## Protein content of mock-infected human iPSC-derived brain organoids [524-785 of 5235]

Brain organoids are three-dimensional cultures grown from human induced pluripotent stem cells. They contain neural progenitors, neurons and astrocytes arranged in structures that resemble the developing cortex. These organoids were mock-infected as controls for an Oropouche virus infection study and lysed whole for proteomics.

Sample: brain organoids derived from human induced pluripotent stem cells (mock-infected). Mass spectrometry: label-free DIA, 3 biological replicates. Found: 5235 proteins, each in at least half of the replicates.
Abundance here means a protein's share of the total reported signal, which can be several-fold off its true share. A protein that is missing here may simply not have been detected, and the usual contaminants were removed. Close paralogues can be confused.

| rank | gene | protein name | abundance (ppm) | found in |
| --- | --- | --- | --- | --- |
| 524 | CORO1C | Coronin-1C | 250 | 3/3 |
| 525 | TAGLN3 | Transgelin-3 | 250 | 3/3 |
| 526 | GNAO1 | Guanine nucleotide-binding protein G(o) subunit alpha | 250 | 3/3 |
| 527 | SMS | Spermine synthase | 250 | 3/3 |
| 528 | PRPF19 | Pre-mRNA-processing factor 19 | 250 | 3/3 |
| 529 | SPTBN1 | Spectrin beta chain, non-erythrocytic 1 | 250 | 3/3 |
| 530 | RRM1 | Ribonucleoside-diphosphate reductase large subunit | 250 | 3/3 |
| 531 | UBE2V2 | Ubiquitin-conjugating enzyme E2 variant 2 | 250 | 3/3 |
| 532 | HNRNPUL2 | Heterogeneous nuclear ribonucleoprotein U-like protein 2 | 250 | 3/3 |
| 533 | NUDT21 | Cleavage and polyadenylation specificity factor subunit 5 | 250 | 3/3 |
| 534 | CACYBP | Calcyclin-binding protein | 250 | 3/3 |
| 535 | ADD1 | Alpha-adducin | 250 | 3/3 |
| 536 | MT-CO2 | Cytochrome c oxidase subunit 2 | 240 | 3/3 |
| 537 | ANXA2 | Annexin A2 | 240 | 3/3 |
| 538 | RPS24 | Small ribosomal subunit protein eS24 | 240 | 3/3 |
| 539 | HNRNPAB | Heterogeneous nuclear ribonucleoprotein A/B | 240 | 3/3 |
| 540 | CAP1 | Adenylyl cyclase-associated protein 1 | 240 | 3/3 |
| 541 | IVD | Isovaleryl-CoA dehydrogenase, mitochondrial | 240 | 3/3 |
| 542 | OTULIN | Ubiquitin thioesterase otulin | 240 | 3/3 |
| 543 | TPT1 | Translationally-controlled tumor protein | 240 | 3/3 |
| 544 | LMF2 | Lipase maturation factor 2 | 240 | 3/3 |
| 545 | CSE1L | Exportin-2 | 240 | 3/3 |
| 546 | VAT1L | Synaptic vesicle membrane protein VAT-1 homolog-like | 240 | 3/3 |
| 547 | DDOST | Dolichyl-diphosphooligosaccharide--protein glycosyltransferase 48 kDa subunit | 240 | 3/3 |
| 548 | CLASP1 | CLIP-associating protein 1 | 240 | 3/3 |
| 549 | PPP2CB | Serine/threonine-protein phosphatase 2A catalytic subunit beta isoform | 240 | 3/3 |
| 550 | AGO1 | Protein argonaute-1 | 240 | 3/3 |
| 551 | FGD4 | FYVE, RhoGEF and PH domain-containing protein 4 | 240 | 3/3 |
| 552 | ACTL6A | Actin-like protein 6A | 240 | 3/3 |
| 553 | TRA2B | Transformer-2 protein homolog beta | 240 | 3/3 |
| 554 | ARPC4 | Actin-related protein 2/3 complex subunit 4 | 240 | 3/3 |
| 555 | SLC25A6 | ADP/ATP translocase 3 | 240 | 3/3 |
| 556 | IRF2BPL | Probable E3 ubiquitin-protein ligase IRF2BPL | 240 | 3/3 |
| 557 | PSMC1 | 26S proteasome regulatory subunit 4 | 240 | 3/3 |
| 558 | CRIP2 | Cysteine-rich protein 2 | 240 | 3/3 |
| 559 | RTCB | RNA-splicing ligase RtcB homolog | 240 | 3/3 |
| 560 | STOML2 | Stomatin-like protein 2, mitochondrial | 230 | 3/3 |
| 561 | BCAP31 | B-cell receptor-associated protein 31 | 230 | 3/3 |
| 562 | AMPD2 | AMP deaminase 2 | 230 | 3/3 |
| 563 | PAK2 | Serine/threonine-protein kinase PAK 2 | 230 | 3/3 |
| 564 | SUCLG1 | Succinate--CoA ligase [ADP/GDP-forming] subunit alpha, mitochondrial | 230 | 3/3 |
| 565 | RAD23B | UV excision repair protein RAD23 homolog B | 230 | 3/3 |
| 566 | ACTN4 | Alpha-actinin-4 | 230 | 3/3 |
| 567 | HK1 | Hexokinase-1 | 230 | 3/3 |
| 568 | EEF1B2 | Elongation factor 1-beta | 230 | 3/3 |
| 569 | HSDL1 | Inactive hydroxysteroid dehydrogenase-like protein 1 | 230 | 3/3 |
| 570 | RPL35A | Large ribosomal subunit protein eL33 | 230 | 3/3 |
| 571 | COTL1 | Coactosin-like protein | 230 | 3/3 |
| 572 | LEO1 | RNA polymerase-associated protein LEO1 | 230 | 3/3 |
| 573 | SNRPA | U1 small nuclear ribonucleoprotein A | 230 | 3/3 |
| 574 | GNS | N-acetylglucosamine-6-sulfatase | 230 | 3/3 |
| 575 | PCBP4 | Poly(rC)-binding protein 4 | 230 | 3/3 |
| 576 | VTA1 | Vacuolar protein sorting-associated protein VTA1 homolog | 230 | 3/3 |
| 577 | RUVBL1 | RuvB-like 1 | 230 | 3/3 |
| 578 | TARDBP | TAR DNA-binding protein 43 | 230 | 3/3 |
| 579 | PA2G4 | Proliferation-associated protein 2G4 | 230 | 3/3 |
| 580 | OLA1 | Obg-like ATPase 1 | 230 | 3/3 |
| 581 | CARHSP1 | Calcium-regulated heat-stable protein 1 | 220 | 3/3 |
| 582 | LONP1 | Lon protease homolog, mitochondrial | 220 | 3/3 |
| 583 | NARS1 | Asparagine--tRNA ligase, cytoplasmic | 220 | 3/3 |
| 584 | BPGM | Bisphosphoglycerate mutase | 220 | 3/3 |
| 585 | DCTN2 | Dynactin subunit 2 | 220 | 3/3 |
| 586 | FKBP4 | Peptidyl-prolyl cis-trans isomerase FKBP4 | 220 | 3/3 |
| 587 | PSMA3 | Proteasome subunit alpha type-3 | 220 | 3/3 |
| 588 | ILKAP | Integrin-linked kinase-associated serine/threonine phosphatase 2C | 220 | 3/3 |
| 589 | RUVBL2 | RuvB-like 2 | 220 | 3/3 |
| 590 | PFKM | ATP-dependent 6-phosphofructokinase, muscle type | 220 | 3/3 |
| 591 | PGLS | 6-phosphogluconolactonase | 220 | 3/3 |
| 592 | SLC25A11 | Mitochondrial 2-oxoglutarate/malate carrier protein | 220 | 3/3 |
| 593 | ANP32B | Acidic leucine-rich nuclear phosphoprotein 32 family member B | 220 | 3/3 |
| 594 | LAMB2 | Laminin subunit beta-2 | 220 | 2/3 |
| 595 | OSBPL8 | Oxysterol-binding protein-related protein 8 | 220 | 3/3 |
| 596 | RPS29 | Small ribosomal subunit protein uS14 | 220 | 3/3 |
| 597 | AHSA1 | Activator of 90 kDa heat shock protein ATPase homolog 1 | 220 | 3/3 |
| 598 | PPIE | Peptidyl-prolyl cis-trans isomerase E | 220 | 3/3 |
| 599 | RAB2A | Ras-related protein Rab-2A | 220 | 3/3 |
| 600 | PSPC1 | Paraspeckle component 1 | 220 | 3/3 |
| 601 | UAP1 | UDP-N-acetylhexosamine pyrophosphorylase | 220 | 3/3 |
| 602 | ARPC1A | Actin-related protein 2/3 complex subunit 1A | 220 | 3/3 |
| 603 | TERF2IP | Telomeric repeat-binding factor 2-interacting protein 1 | 220 | 3/3 |
| 604 | PLIN3 | Perilipin-3 | 220 | 3/3 |
| 605 | AP2A2 | AP-2 complex subunit alpha-2 | 220 | 3/3 |
| 606 | DHCR7 | 7-dehydrocholesterol reductase | 220 | 3/3 |
| 607 | ATIC | Bifunctional purine biosynthesis protein ATIC | 220 | 3/3 |
| 608 | GGH | Gamma-glutamyl hydrolase | 220 | 3/3 |
| 609 | PFKL | ATP-dependent 6-phosphofructokinase, liver type | 220 | 3/3 |
| 610 | HMGA1 | High mobility group protein HMG-I/HMG-Y | 220 | 3/3 |
| 611 | MARCKSL1 | MARCKS-related protein | 220 | 3/3 |
| 612 | HMGCS1 | Hydroxymethylglutaryl-CoA synthase, cytoplasmic | 220 | 3/3 |
| 613 | DDX1 | ATP-dependent RNA helicase DDX1 | 220 | 3/3 |
| 614 | LBR | Delta(14)-sterol reductase LBR | 220 | 3/3 |
| 615 | PSMC6 | 26S proteasome regulatory subunit 10B | 220 | 3/3 |
| 616 | NUDC | Nuclear migration protein nudC | 220 | 3/3 |
| 617 | USP14 | Ubiquitin carboxyl-terminal hydrolase 14 | 220 | 3/3 |
| 618 | SUB1 | Activated RNA polymerase II transcriptional coactivator p15 | 220 | 3/3 |
| 619 | NAE1 | NEDD8-activating enzyme E1 regulatory subunit | 220 | 3/3 |
| 620 | PLEC | Plectin | 210 | 3/3 |
| 621 | KLC1 | Kinesin light chain 1 | 210 | 3/3 |
| 622 | SMARCB1 | SWI/SNF-related matrix-associated actin-dependent regulator of chromatin subfamily B member 1 | 210 | 3/3 |
| 623 | MAGOH | Protein mago nashi homolog | 210 | 3/3 |
| 624 | ALDH9A1 | 4-trimethylaminobutyraldehyde dehydrogenase | 210 | 3/3 |
| 625 | SHTN1 | Shootin-1 | 210 | 3/3 |
| 626 | HNRNPH2 | Heterogeneous nuclear ribonucleoprotein H2 | 210 | 3/3 |
| 627 | PCYOX1 | Prenylcysteine oxidase 1 | 210 | 3/3 |
| 628 | CAPZA2 | F-actin-capping protein subunit alpha-2 | 210 | 3/3 |
| 629 | GGCT | Gamma-glutamylcyclotransferase | 210 | 3/3 |
| 630 | RIDA | 2-iminobutanoate/2-iminopropanoate deaminase | 210 | 3/3 |
| 631 | PSMB4 | Proteasome subunit beta type-4 | 210 | 3/3 |
| 632 | TOP1 | DNA topoisomerase 1 | 210 | 3/3 |
| 633 | PSMC3 | 26S proteasome regulatory subunit 6A | 210 | 3/3 |
| 634 | SF3B1 | Splicing factor 3B subunit 1 | 210 | 3/3 |
| 635 | CAPRIN1 | Caprin-1 | 210 | 3/3 |
| 636 | SMARCA1 | SWI/SNF-related matrix-associated actin-dependent regulator of chromatin subfamily A member 1 | 210 | 3/3 |
| 637 | WDR1 | WD repeat-containing protein 1 | 210 | 3/3 |
| 638 | UBXN1 | UBX domain-containing protein 1 | 210 | 3/3 |
| 639 | PABPN1 | Polyadenylate-binding protein 2 | 210 | 3/3 |
| 640 | TNPO2 | Transportin-2 | 210 | 3/3 |
| 641 | PSIP1 | PC4 and SFRS1-interacting protein | 210 | 3/3 |
| 642 | MSI2 | RNA-binding protein Musashi homolog 2 | 210 | 3/3 |
| 643 | FADS2 | Acyl-CoA 6-desaturase | 210 | 3/3 |
| 644 | TXNL1 | Thioredoxin-like protein 1 | 210 | 3/3 |
| 645 | ARPC3 | Actin-related protein 2/3 complex subunit 3 | 210 | 3/3 |
| 646 | PFDN6 | Prefoldin subunit 6 | 210 | 3/3 |
| 647 | RCN1 | Reticulocalbin-1 | 210 | 3/3 |
| 648 | DCTN5 | Dynactin subunit 5 | 210 | 3/3 |
| 649 | RARS1 | Arginine--tRNA ligase, cytoplasmic | 210 | 3/3 |
| 650 | RPL21 | Large ribosomal subunit protein eL21 | 210 | 3/3 |
| 651 | ACTR2 | Actin-related protein 2 | 210 | 3/3 |
| 652 | DDX6 | Probable ATP-dependent RNA helicase DDX6 | 210 | 3/3 |
| 653 | PSMB3 | Proteasome subunit beta type-3 | 210 | 3/3 |
| 654 | NDUFA4 | Cytochrome c oxidase subunit NDUFA4 | 210 | 3/3 |
| 655 | MYO18A | Unconventional myosin-XVIIIa | 210 | 3/3 |
| 656 | IPO5 | Importin-5 | 210 | 3/3 |
| 657 | GSN | Gelsolin | 200 | 3/3 |
| 658 | CHMP4B | Charged multivesicular body protein 4b | 200 | 3/3 |
| 659 | PPA1 | Inorganic pyrophosphatase | 200 | 3/3 |
| 660 | CBX1 | Chromobox protein homolog 1 | 200 | 3/3 |
| 661 | RPL36AL | Ribosomal protein eL42-like | 200 | 3/3 |
| 662 | MAPK3 | Mitogen-activated protein kinase 3 | 200 | 3/3 |
| 663 | TMA7 | Translation machinery-associated protein 7 | 200 | 3/3 |
| 664 | NIPSNAP2 | Protein NipSnap homolog 2 | 200 | 3/3 |
| 665 | SAP18 | Histone deacetylase complex subunit SAP18 | 200 | 3/3 |
| 666 | EFTUD2 | 116 kDa U5 small nuclear ribonucleoprotein component | 200 | 3/3 |
| 667 | CTSB | Cathepsin B | 200 | 3/3 |
| 668 | APMAP | Adipocyte plasma membrane-associated protein | 200 | 3/3 |
| 669 | SLC25A1 | Tricarboxylate transport protein, mitochondrial | 200 | 3/3 |
| 670 | SEPTIN9 | Septin-9 | 200 | 3/3 |
| 671 | SRP72 | Signal recognition particle subunit SRP72 | 200 | 3/3 |
| 672 | GSTM2 | Glutathione S-transferase Mu 2 | 200 | 3/3 |
| 673 | SFXN1 | Sideroflexin-1 | 200 | 3/3 |
| 674 | DCTN1 | Dynactin subunit 1 | 200 | 3/3 |
| 675 | USP5 | Ubiquitin carboxyl-terminal hydrolase 5 | 200 | 3/3 |
| 676 | CBX3 | Chromobox protein homolog 3 | 200 | 3/3 |
| 677 | AAMP | Angio-associated migratory cell protein | 200 | 3/3 |
| 678 | CTNNA1 | Catenin alpha-1 | 200 | 3/3 |
| 679 | SNU13 | NHP2-like protein 1 | 200 | 3/3 |
| 680 | FBL | rRNA 2'-O-methyltransferase fibrillarin | 200 | 3/3 |
| 681 | PSMC5 | 26S proteasome regulatory subunit 8 | 200 | 3/3 |
| 682 | RBM39 | RNA-binding protein 39 | 200 | 3/3 |
| 683 | PSMD4 | 26S proteasome non-ATPase regulatory subunit 4 | 200 | 3/3 |
| 684 | TMED9 | Transmembrane emp24 domain-containing protein 9 | 200 | 3/3 |
| 685 | POLD1 | DNA polymerase delta catalytic subunit | 200 | 3/3 |
| 686 | HADH | Hydroxyacyl-coenzyme A dehydrogenase, mitochondrial | 200 | 3/3 |
| 687 | DNAJA1 | DnaJ homolog subfamily A member 1 | 200 | 3/3 |
| 688 | WASF1 | Actin-binding protein WASF1 | 200 | 3/3 |
| 689 | FH | Fumarate hydratase, mitochondrial | 200 | 3/3 |
| 690 | NUDT3 | Diphosphoinositol polyphosphate phosphohydrolase 1 | 200 | 3/3 |
| 691 | TSN | Translin | 200 | 3/3 |
| 692 | G3BP1 | Ras GTPase-activating protein-binding protein 1 | 200 | 3/3 |
| 693 | SRSF9 | Serine/arginine-rich splicing factor 9 | 200 | 3/3 |
| 694 | LASP1 | LIM and SH3 domain protein 1 | 200 | 3/3 |
| 695 | UQCRC1 | Cytochrome b-c1 complex subunit 1, mitochondrial | 200 | 3/3 |
| 696 | GARS1 | Glycine--tRNA ligase | 200 | 3/3 |
| 697 | MAGED2 | Melanoma-associated antigen D2 | 190 | 3/3 |
| 698 | HSD17B10 | 3-hydroxyacyl-CoA dehydrogenase type-2 | 190 | 3/3 |
| 699 | PPP1CA | Serine/threonine-protein phosphatase PP1-alpha catalytic subunit | 190 | 3/3 |
| 700 | GNAS | Guanine nucleotide-binding protein G(s) subunit alpha isoforms XLas | 190 | 3/3 |
| 701 | GTF2I | General transcription factor II-I | 190 | 3/3 |
| 702 | LRRFIP1 | Leucine-rich repeat flightless-interacting protein 1 | 190 | 3/3 |
| 703 | DARS1 | Aspartate--tRNA ligase, cytoplasmic | 190 | 3/3 |
| 704 | CCAR2 | Cell cycle and apoptosis regulator protein 2 | 190 | 3/3 |
| 705 | TOP2B | DNA topoisomerase 2-beta | 190 | 3/3 |
| 706 | PTBP2 | Polypyrimidine tract-binding protein 2 | 190 | 3/3 |
| 707 | ATP6V1A | V-type proton ATPase catalytic subunit A | 190 | 3/3 |
| 708 | DOCK7 | Dedicator of cytokinesis protein 7 | 190 | 3/3 |
| 709 | FDFT1 | Squalene synthase | 190 | 3/3 |
| 710 | EIF1AX | Eukaryotic translation initiation factor 1A, X-chromosomal | 190 | 3/3 |
| 711 | AP2B1 | AP-2 complex subunit beta | 190 | 3/3 |
| 712 | TRMT112 | Multifunctional methyltransferase subunit TRM112-like protein | 190 | 3/3 |
| 713 | TARS1 | Threonine--tRNA ligase 1, cytoplasmic | 190 | 3/3 |
| 714 | FLOT2 | Flotillin-2 | 190 | 3/3 |
| 715 | ARPC5 | Actin-related protein 2/3 complex subunit 5 | 190 | 3/3 |
| 716 | CBR1 | Carbonyl reductase [NADPH] 1 | 190 | 3/3 |
| 717 | AKR7A2 | Aflatoxin B1 aldehyde reductase member 2 | 190 | 3/3 |
| 718 | GRHPR | Glyoxylate reductase/hydroxypyruvate reductase | 190 | 3/3 |
| 719 | BSG | Basigin | 190 | 3/3 |
| 720 | CRKL | Crk-like protein | 190 | 3/3 |
| 721 | RUFY3 | Protein RUFY3 | 190 | 3/3 |
| 722 | ARL6IP5 | PRA1 family protein 3 | 190 | 3/3 |
| 723 | UBA2 | SUMO-activating enzyme subunit 2 | 190 | 3/3 |
| 724 | CPNE1 | Copine-1 | 190 | 3/3 |
| 725 | ETF1 | Eukaryotic peptide chain release factor subunit 1 | 190 | 3/3 |
| 726 | MAT2A | S-adenosylmethionine synthase isoform type-2 | 190 | 3/3 |
| 727 | GNPDA1 | Glucosamine-6-phosphate deaminase 1 | 190 | 3/3 |
| 728 | RABGAP1 | Rab GTPase-activating protein 1 | 190 | 3/3 |
| 729 | VBP1 | Prefoldin subunit 3 | 180 | 3/3 |
| 730 | ETFB | Electron transfer flavoprotein subunit beta | 180 | 3/3 |
| 731 | PPAT | Amidophosphoribosyltransferase | 180 | 3/3 |
| 732 | CDC42BPB | Serine/threonine-protein kinase MRCK beta | 180 | 3/3 |
| 733 | CPNE3 | Copine-3 | 180 | 3/3 |
| 734 | LAMP1 | Lysosome-associated membrane glycoprotein 1 | 180 | 3/3 |
| 735 | AGL | Glycogen debranching enzyme | 180 | 3/3 |
| 736 | PRKAR2A | cAMP-dependent protein kinase type II-alpha regulatory subunit | 180 | 3/3 |
| 737 | AHCYL1 | S-adenosylhomocysteine hydrolase-like protein 1 | 180 | 3/3 |
| 738 | CDK1 | Cyclin-dependent kinase 1 | 180 | 3/3 |
| 739 | SLC25A4 | ADP/ATP translocase 1 | 180 | 3/3 |
| 740 | MAPT | Microtubule-associated protein tau | 180 | 3/3 |
| 741 | HSD17B12 | Very-long-chain 3-oxoacyl-CoA reductase | 180 | 3/3 |
| 742 | EIF2S1 | Eukaryotic translation initiation factor 2 subunit 1 | 180 | 3/3 |
| 743 | NLE1 | Notchless protein homolog 1 | 180 | 3/3 |
| 744 | SND1 | Staphylococcal nuclease domain-containing protein 1 | 180 | 3/3 |
| 745 | PAM | Peptidyl-glycine alpha-amidating monooxygenase | 180 | 3/3 |
| 746 | IGF2BP3 | Insulin-like growth factor 2 mRNA-binding protein 3 | 180 | 3/3 |
| 747 | SF3B3 | Splicing factor 3B subunit 3 | 180 | 3/3 |
| 748 | PSMB7 | Proteasome subunit beta type-7 | 180 | 3/3 |
| 749 | RAB6B | Ras-related protein Rab-6B | 180 | 3/3 |
| 750 | PDHB | Pyruvate dehydrogenase E1 component subunit beta, mitochondrial | 180 | 3/3 |
| 751 | PSMD11 | 26S proteasome non-ATPase regulatory subunit 11 | 180 | 3/3 |
| 752 | FAM98B | Protein FAM98B | 180 | 3/3 |
| 753 | UQCRQ | Cytochrome b-c1 complex subunit 8 | 180 | 3/3 |
| 754 | NAXE | NAD(P)H-hydrate epimerase | 180 | 3/3 |
| 755 | PSMA2 | Proteasome subunit alpha type-2 | 180 | 3/3 |
| 756 | CRYZ | Quinone oxidoreductase | 180 | 3/3 |
| 757 | SNRPGP15/SNRPG | Putative small nuclear ribonucleoprotein G-like protein 15 | 180 | 3/3 |
| 758 | RAB5A | Ras-related protein Rab-5A | 180 | 3/3 |
| 759 | INA | Alpha-internexin | 180 | 3/3 |
| 760 | XPO1 | Exportin-1 | 180 | 3/3 |
| 761 | OTUB1 | Ubiquitin thioesterase OTUB1 | 180 | 3/3 |
| 762 | RBM25 | RNA-binding protein 25 | 180 | 3/3 |
| 763 | AKT1 | RAC-alpha serine/threonine-protein kinase | 180 | 3/3 |
| 764 | PHPT1 | 14 kDa phosphohistidine phosphatase | 180 | 3/3 |
| 765 | NUP93 | Nuclear pore complex protein Nup93 | 170 | 3/3 |
| 766 | BDH2 | Dehydrogenase/reductase SDR family member 6 | 170 | 3/3 |
| 767 | ACOX3 | Peroxisomal acyl-coenzyme A oxidase 3 | 170 | 3/3 |
| 768 | CMBL | Carboxymethylenebutenolidase homolog | 170 | 3/3 |
| 769 | MON2 | Protein MON2 homolog | 170 | 3/3 |
| 770 | TMEM43 | Transmembrane protein 43 | 170 | 3/3 |
| 771 | RAB1B | Ras-related protein Rab-1B | 170 | 3/3 |
| 772 | FUBP3 | Far upstream element-binding protein 3 | 170 | 3/3 |
| 773 | EIF4G1 | Eukaryotic translation initiation factor 4 gamma 1 | 170 | 3/3 |
| 774 | IGF2BP2 | Insulin-like growth factor 2 mRNA-binding protein 2 | 170 | 3/3 |
| 775 | GYS1 | Glycogen [starch] synthase, muscle | 170 | 3/3 |
| 776 | ACIN1 | Apoptotic chromatin condensation inducer in the nucleus | 170 | 3/3 |
| 777 | AP3D1 | AP-3 complex subunit delta-1 | 170 | 3/3 |
| 778 | SAE1 | SUMO-activating enzyme subunit 1 | 170 | 3/3 |
| 779 | IPO7 | Importin-7 | 170 | 3/3 |
| 780 | DHX15 | ATP-dependent RNA helicase DHX15 | 170 | 3/3 |
| 781 | ATP1B3 | Sodium/potassium-transporting ATPase subunit beta-3 | 170 | 3/3 |
| 782 | PGRMC1 | Membrane-associated progesterone receptor component 1 | 170 | 3/3 |
| 783 | NCAPG | Condensin complex subunit 3 | 170 | 3/3 |
| 784 | BCLAF1 | Bcl-2-associated transcription factor 1 | 170 | 3/3 |
| 785 | RO60 | RNA-binding protein RO60 | 170 | 3/3 |